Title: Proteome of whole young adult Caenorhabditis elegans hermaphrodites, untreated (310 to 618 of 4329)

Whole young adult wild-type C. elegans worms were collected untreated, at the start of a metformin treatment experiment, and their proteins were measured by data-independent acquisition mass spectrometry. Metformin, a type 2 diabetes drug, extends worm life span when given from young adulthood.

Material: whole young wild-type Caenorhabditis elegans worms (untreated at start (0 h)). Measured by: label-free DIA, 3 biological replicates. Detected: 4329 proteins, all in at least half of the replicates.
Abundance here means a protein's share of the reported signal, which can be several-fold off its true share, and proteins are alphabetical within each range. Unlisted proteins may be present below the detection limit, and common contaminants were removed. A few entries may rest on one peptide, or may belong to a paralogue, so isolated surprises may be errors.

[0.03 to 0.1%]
- Alanine--tRNA ligase, cytoplasmic (aars-2)
- 3-ketoacyl-CoA thiolase, mitochondrial (acaa-2)
- Probable medium-chain specific acyl-CoA dehydrogenase 10, mitochondrial (acdh-10)
- Acetyl-CoA hydrolase (acer-1)
- Actin-2 (act-2)
- Adenylosuccinate synthetase (adss-1)
- ADP-ribosylation factor 1-like 2 (arf-1)
- ADP-ribosylation factor (arf-5)
- ATP synthase F(0) complex subunit B1, mitochondrial (asb-1)
- Peptidase A1 domain-containing protein (asp-2)
- Aspartic protease 3 (asp-3)
- Aspartic protease 6 (asp-6)
- Probable 3-hydroxyisobutyrate dehydrogenase, mitochondrial (B0250.5)
- Probable 3-hydroxyacyl-CoA dehydrogenase B0272.3 (B0272.3)
- Protein containing ALS2cr12 (ALS2CR12) signature (B0507.8)
- Barrier-to-autointegration factor 1 (baf-1)
- Tubulin beta chain (ben-1)
- Probable succinyl-CoA:3-ketoacid coenzyme A transferase, mitochondrial (C05C10.3)
- Complex III subunit 9 (C14B9.10)
- AIP3 domain-containing protein (C14F11.4)
- Protein sleepless (C15H9.9)
- MD-2-related lipid-recognition domain-containing protein (C17F4.7)
- UMP-CMP kinase 1 (C29F7.3)
- DeHydrogenases, Short chain (C30G12.2)
- Thioredoxin domain-containing protein (C35B1.5)
- T-complex protein 1 subunit alpha (cct-1)
- T-complex protein 1 subunit beta (cct-2)
- T-complex protein 1 subunit gamma (cct-3)
- T-complex protein 1 subunit delta (cct-4)
- T-complex protein 1 subunit epsilon (cct-5)
- T-complex protein 1 subunit zeta (cct-6)
- T-complex protein 1 subunit eta (cct-7)
- T-complex protein 1 subunit theta (cct-8)
- Cytochrome c oxidase polypeptide VIIc (CELE_F29B9.11)
- Protein CDV3 homolog (CELE_F42A10.5)
- ATP synthase subunit e, mitochondrial (CELE_F44E5.1)
- NADP-dependent oxidoreductase domain-containing protein (CELE_F53F1.2)
- Secreted protein (CELE_F59B1.2)
- Xaa-Pro dipeptidase (CELE_K12C11.1)
- protein-disulfide reductase (CELE_R05H5.3)
- Cytochrome b-c1 complex subunit 8 (CELE_R07E4.3)
- RING-type domain-containing protein (CELE_T13A10.2)
- Cytochrome b-c1 complex subunit 6 (CELE_T27E9.2)
- arginine kinase (CELE_W10C8.5)
- DUF4440 domain-containing protein (CELE_Y105C5B.5)
- Prion-like-(Q/N-rich)-domain-bearing protein (CELE_Y43F8B.1)
- Secreted protein (CELE_ZC373.2)
- Glucosidase 2 subunit beta (CELE_ZK1307.8)
- Carboxylesterase type B domain-containing protein (cest-5.2)
- CSD domain-containing protein (cey-3)
- CSD domain-containing protein (cey-4)
- Probable clathrin heavy chain 1 (chc-1)
- MICOS complex subunit MIC19 (chch-3)
- Chitin synthase chs-1 (chs-1)
- COP9/Signalosome and eIF3 complex-shared subunit 1 (cif-1)
- CDGSH iron-sulfur domain-containing protein 2 homologue (cisd-1)
- Clathrin light chain (clic-1)
- CaLponIn-liKe proteins (clik-3)
- Cystatin cpi-2 (cpi-2)
- CPN-1 (cpn-1)
- Conserved regulator of innate immunity protein 3 (cri-3)
- Copper transport protein ATOX1 (cuc-1)
- Cytochrome c domain-containing protein (cyc-1)
- DUF1525 domain-containing protein (d1054.10)
- Aspartate--tRNA ligase, cytoplasmic (dars-1)
- Dynein heavy chain, cytoplasmic (dhc-1)
- (3R)-3-hydroxyacyl-CoA dehydrogenase (dhs-25)
- SCP2 domain-containing protein (dhs-28)
- Putative H/ACA ribonucleoprotein complex subunit 4 (dkc-1)
- Dihydrolipoyllysine-residue succinyltransferase component of 2-oxoglutarate dehydrogenase complex, mitochondrial (dlst-1)
- IgGFc_binding domain-containing protein (dod-19)
- Nematode cuticle collagen N-terminal domain-containing protein (dpy-4)
- Trifunctional enzyme subunit alpha, mitochondrial (ech-1.2)
- protein-synthesizing GTPase (eif-2gamma)
- Eukaryotic translation initiation factor 3 subunit B (eif-3.B)
- Eukaryotic translation initiation factor 3 30 kDa subunit (eif-3.j)
- Eukaryotic translation initiation factor 6 (eif-6)
- Uncharacterized protein F08B12.4 (F08B12.4)
- Putative deoxyribose-phosphate aldolase (F09E5.3)
- GILT-like protein F37H8.5 (F37H8.5)
- Adenylate kinase isoenzyme 1 (F38B2.4)
- Phosphatidylethanolamine-binding protein homolog F40A3.3 (F40A3.3)
- Actin-depolymerizing factor 1, isoforms a/b (F53E2.2)
- Fumarylacetoacetase (fah-1)
- Delta(12) fatty acid desaturase fat-2 (fat-2)
- Ubiquitin-like domain-containing protein (fau-1)
- Fructose-1,6-bisphosphatase isozyme 2 (fbp-1)
- peptidylprolyl isomerase (fkb-1)
- peptidylprolyl isomerase (fkb-5)
- peptidylprolyl isomerase (fkb-6)
- Calponin-homology (CH) domain-containing protein (fln-1)
- Folate-like transporter 2 (folt-2)
- Probable fumarate hydratase, mitochondrial (fum-1)
- Probable H/ACA ribonucleoprotein complex subunit 1-like protein (garr-1)
- Eukaryotic translation initiation factor 2-alpha kinase gcn-2 (gcn-2)
- Rab GDP dissociation inhibitor (gdi-1)
- Glycine cleavage system P protein (gldc-1)
- Valine--tRNA ligase (glp-4)
- Glutaredoxin-1 (glrx-10)
- GMP reductase (gmpr-1)
- Aspartate aminotransferase, cytoplasmic (got-1.2)
- Aspartate aminotransferase (got-2.2)
- Probable glycerol-3-phosphate dehydrogenase 2 (gpdh-2)
- Glucose-6-phosphate isomerase (gpi-1)
- Glutathione peroxidase 2 (gpx-2)
- Ground-like domain-containing protein (grd-5)
- Glutathione reductase, mitochondrial (gsr-1)
- Glutathione S-transferase P (gst-1)
- glutathione transferase (gst-26)
- glutathione transferase (gst-27)
- Probable maleylacetoacetate isomerase (gst-42)
- Probable glutathione S-transferase 7 (gst-7)
- Ras GTPase-activating protein-binding protein gtbp-1 (gtbp-1)
- Mitochondrial potassium channel ATP-binding subunit (haf-6)
- Spliceosome RNA helicase DDX39B homolog (hel-1)
- STI1 domain-containing protein (hip-1)
- 4-hydroxyphenylpyruvate dioxygenase (hpd-1)
- ATP synthase subunit epsilon, mitochondrial (hpo-18)
- Protein kinase domain-containing protein (hpo-34)
- Heterogeneous nuclear ribonucleoprotein A1 (hrpa-1)
- RRM domain-containing protein (hrpr-1)
- Heat shock protein 110 (hsp-110)
- SHSP domain-containing protein (hsp-25)
- Endoplasmic reticulum chaperone BiP homolog (hsp-4)
- Bifunctional glyoxylate cycle protein (icl-1)
- Intermediate filament protein ifb-2 (ifb-2)
- Eukaryotic translation initiation factor 4E-3 (ife-3)
- lysozyme (ilys-5)
- 2,3-bisphosphoglycerate-independent phosphoglycerate mutase (ipgm-1)
- Cytochrome b-c1 complex subunit Rieske, mitochondrial (isp-1)
- Isovaleryl-CoA dehydrogenase, mitochondrial (ivd-1)
- Lysine--tRNA ligase (kars-1)
- cAMP-dependent protein kinase regulatory subunit (kin-2)
- Fatty acid-binding protein homolog 2 (lbp-2)
- Lipid droplet localized protein (ldp-1)
- Galectin (lec-5)
- Probable galaptin lec-8 (lec-8)
- Galectin (lec-9)
- Collagen alpha-2(IV) chain (let-2)
- Ubiquitin-conjugating enzyme E2 2 (let-70)
- Adenylate kinase (let-754)
- Very-long-chain 3-oxooacyl-coA reductase let-767 (let-767)
- Serine/threonine-protein phosphatase 2A catalytic subunit (let-92)
- Rootletin-like coiled-coil domain-containing protein (lfi-1)
- LAMP family protein lmp-1 (lmp-1)
- Cuticle collagen lon-3 (lon-3)
- Methionine--tRNA ligase, cytoplasmic (mars-1)
- Methylcrotonoyl-CoA carboxylase subunit alpha, mitochondrial (mccc-1)
- Probable methylcrotonoyl-CoA carboxylase beta chain, mitochondrial (mccc-2)
- Tubulin alpha-3 chain (mec-12)
- MIF-like protein mif-2 (mif-2)
- Myosin regulatory light chain 2 (mlc-2)
- Myosin regulatory light chain (mlc-4)
- Myosin-2 essential light chain (mlc-5)
- Papilin (mlt-11)
- Probable methylenetetrahydrofolate reductase (NADPH) (mthf-1)
- Exonuclease mut-7 (mut-7)
- Myosin-1 (myo-1)
- Myosin-2 (myo-2)
- Asparagine--tRNA ligase, cytoplasmic (nars-1)
- Neuronal calcium sensor 2 (ncs-2)
- Acyl carrier protein (ndab-1)
- Acyl carrier protein (ndab-2)
- Probable NADH dehydrogenase [ubiquinone] 1 alpha subcomplex subunit 12 (ndua-12)
- NADH dehydrogenase [ubiquinone] 1 alpha subcomplex subunit 2 (ndua-2)
- NADH dehydrogenase [ubiquinone] 1 alpha subcomplex subunit 7 (ndua-7)
- NADH dehydrogenase [ubiquinone] 1 alpha subcomplex subunit 8 (ndua-8)
- NADH dehydrogenase [ubiquinone] 1 beta subcomplex subunit 10 (ndub-10)
- NADH dehydrogenase [ubiquinone] 1 beta subcomplex subunit 11, mitochondrial (ndub-11)
- NADH dehydrogenase [ubiquinone] 1 beta subcomplex subunit 7 (ndub-7)
- NADH dehydrogenase [ubiquinone] 1 beta subcomplex subunit 8, mitochondrial (ndub-8)
- Annexin (nex-1)
- Non-specific lipid-transfer protein-like 1 (nlt-1)
- Nucleolar protein 56 (nol-56)
- Nop domain-containing protein (nol-58)
- Putative H/ACA ribonucleoprotein complex subunit 3 (nola-3)
- Probable ornithine aminotransferase, mitochondrial (oatr-1)
- 2-oxoglutarate dehydrogenase, mitochondrial (ogdh-1)
- Obg-like ATPase 1 (ola-1)
- Probable serine/threonine-protein phosphatase PP2A regulatory subunit (paa-1)
- Polyadenylate-binding protein (pab-1)
- Polyadenylate-binding protein (pab-2)
- Protein containing ALS2cr12 (ALS2CR12) signature (pals-26)
- Puromycin-sensitive aminopeptidase (pam-1)
- Proteasome subunit alpha type-4 (pas-3)
- Proteasome subunit alpha type-1 (pas-6)
- Proteasome subunit alpha type-3 (pas-7)
- Protein pat-12 (pat-12)
- Proteasome subunit beta (pbs-1)
- Proteasome subunit beta (pbs-2)
- Proteasome subunit pbs-5 (pbs-5)
- Propionyl-CoA carboxylase beta chain, mitochondrial (pccb-1)
- Probable pyruvate dehydrogenase E1 component subunit alpha, mitochondrial (pdha-1)
- Protein disulfide-isomerase A6 homolog (pdi-6)
- Secreted protein (perm-2)
- Guanyl-specific ribonuclease pgl-1 (pgl-1)
- Guanyl-specific ribonuclease pgl-3 (pgl-3)
- Mitochondrial prohibitin complex protein 1 (phb-1)
- Transcriptional activator plp-1 (plp-1)
- Phosphoethanolamine N-methyltransferase 1 (pmt-1)
- Protein phosphatase ppm-1.G (ppm-1.G)
- Zasp-like motif domain-containing protein (pqn-22)
- Prion-like (glutamine/asparagine-rich) domain bearing protein pqn-59 (pqn-59)
- Protein arginine N-methyltransferase 1 (prmt-1)
- Pyruvate carboxylase 1 (pyc-1)
- Putative ATP synthase subunit epsilon, mitochondrial (R05D3.6)
- Putative ATP synthase subunit f, mitochondrial (R53.4)
- Ras-related protein rab-11.1 (rab-11.1)
- Probable nuclear transport factor 2 (ran-4)
- RRM domain-containing protein (rbm-3.1)
- RNAi-Induced Longevity (ril-1)
- TPR_REGION domain-containing protein (rmd-2)
- Dynamin-type G domain-containing protein (rme-1)
- Large ribosomal subunit protein uL13 (rpl-13A)
- Large ribosomal subunit protein uL23A (rpl-23A.1)
- Large ribosomal subunit protein eL39 (rpl-39)
- 26S proteasome non-ATPase regulatory subunit 14 (rpn-11)
- Proteasomal ubiquitin receptor ADRM1 homolog (rpn-13)
- 26S proteasome non-ATPase regulatory subunit 7 (rpn-8)
- Probable 26S proteasome regulatory subunit 6B (rpt-3)
- 26S protease regulatory subunit 6A (rpt-5)
- Probable splicing factor, arginine/serine-rich 1 (rsp-1)
- Small COPII coat GTPase SAR1 (sar-1)
- Probable serine--tRNA ligase, cytoplasmic (sars-1)
- Calcium-transporting ATPase (sca-1)
- sec-61
- SGTA homodimerisation domain-containing protein (sgt-1)
- Neuropeptide-Like Protein (spig-20)
- Saposin B-type domain-containing protein (spp-14)
- Saposin B-type domain-containing protein (spp-5)
- SXP/RAL-2 family protein Ani s 5-like cation-binding domain-containing protein (srlf-7)
- Sperm-specific class P protein 10 (ssp-10)
- Stress-induced-phosphoprotein 1 (sti-1)
- Succinate--CoA ligase [ADP-forming] subunit beta, mitochondrial (suca-1)
- Succinate--CoA ligase [ADP/GDP-forming] subunit alpha, mitochondrial (sucl-1)
- Acidic leucine-rich nuclear phosphoprotein 32-related protein 2 (T19H12.2)
- 6-phosphogluconate dehydrogenase, decarboxylating (T25B9.9)
- Uncharacterized protein T28D9.1 (T28D9.1)
- Transaldolase (tald-1)
- Threonine--tRNA ligase, cytoplasmic (tars-1)
- Ribosome-binding protein 1 (tcc-1)
- Protein tfg-1 (tfg-1)
- WD_REPEATS_REGION domain-containing protein (thoc-3)
- Triosephosphate isomerase (tpi-1)
- Titin homolog (ttn-1)
- Transthyretin-like protein 15 (ttr-15)
- Transthyretin-like family protein (ttr-41)
- Transthyretin-like family protein (ttr-51)
- Elongation factor Tu, mitochondrial (tufm-1)
- E1 ubiquitin-activating enzyme (uba-1)
- Ubiquitin-conjugating enzyme E2 13 (ubc-13)
- Ubiquilin (ubql-1)
- UBX domain-containing protein 1 (ubxn-1)
- Peptidase_M16 domain-containing protein (ucr-2.1)
- Ubiquitin-conjugating enzyme E2 variant 1 (uev-1)
- Uterine Lumin Expressed/locailized (ule-3)
- Uterine Lumin Expressed/locailized (ule-5)
- Basement membrane proteoglycan (unc-52)
- Spectrin beta chain (unc-70)
- Beta-ureidopropionase (upb-1)
- V-type proton ATPase subunit C (vha-11)
- Probable V-type proton ATPase subunit H 2 (vha-15)
- V-type proton ATPase subunit (vha-16)
- Probable V-type proton ATPase subunit F (vha-9)
- Probable arginine kinase ZC434.8 (ZC434.8)
- Ig-like domain-containing protein (zig-12)
- Uncharacterized protein ZK632.9 (ZK632.9)

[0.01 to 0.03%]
- Adenylosuccinate lyase (adsl-1)
- Alpha-actinin, sarcomeric (atn-1)
- Sm domain-containing protein (atx-2)
- EGF-like domain-containing protein (C05D12.2)
- N-acyl-aliphatic-L-amino acid amidohydrolase (C10C5.3)
- NADH dehydrogenase [ubiquinone] 1 beta subcomplex subunit 9 (C16A3.5)
- protein-disulfide reductase (C32D5.8)
- GrpE protein homolog, mitochondrial (C34C12.8)
- Peptidase M20 dimerisation domain-containing protein (CELE_Y71H2AM.11)
- Secreted protein (CELE_ZK856.7)
- Mitochondrial cytochrome c oxidase subunit VIc/VIIs domain-containing protein (cox-6c)
- Cytochrome b5 (cytb-5.1)
- Cytochrome b5 heme-binding domain-containing protein (cytb-5.2)
- NAD(P)-binding protein (dhs-12)
- DNaJ domain (Prokaryotic heat shock protein) (dnj-12)
- Aminomethyltransferase (gcst-1)
- Female germline-specific tumor suppressor gld-1 (gld-1)
- Glyceraldehyde-3-phosphate dehydrogenase 3 (gpd-3)
- Isoleucine--tRNA ligase, cytoplasmic (iars-1)
- Intermediate filament protein ifa-1 (ifa-1)
- Putative NipSnap protein K02D10.1 (K02D10.1)
- La-related protein 1 (larp-1)
- NADH dehydrogenase [ubiquinone] iron-sulfur protein 4, mitochondrial (lpd-5)
- Probable glycylpeptide N-tetradecanoyltransferase (nmt-1)
- Proteasome subunit alpha type-6 (pas-1)
- Proteasome subunit alpha type-5 (pas-5)
- Proliferating cell nuclear antigen (pcn-1)
- Profilin-2 (pfn-2)
- Mitochondrial prohibitin complex protein 2 (phb-2)
- Cystatin domain-containing protein (pugs-8)
- Dihydropteridine reductase (qdpr-1)
- RAB family (rab-1)
- Rab8 (rab-8)
- Probable-ribose 5-phosphate isomerase (rpia-1)
- Succinate dehydrogenase [ubiquinone] flavoprotein subunit, mitochondrial (sdha-1)
- Succinate dehydrogenase [ubiquinone] iron-sulfur subunit, mitochondrial (sdhb-1)
- Saposin B-type domain-containing protein (spp-3)
- Uncharacterized protein (tag-18)
- Transthyretin-like protein 2 (ttr-2)
- Transthyretin-like family protein (ttr-47)
- V-type proton ATPase subunit D (vha-14)
- Major sperm protein (vpr-1)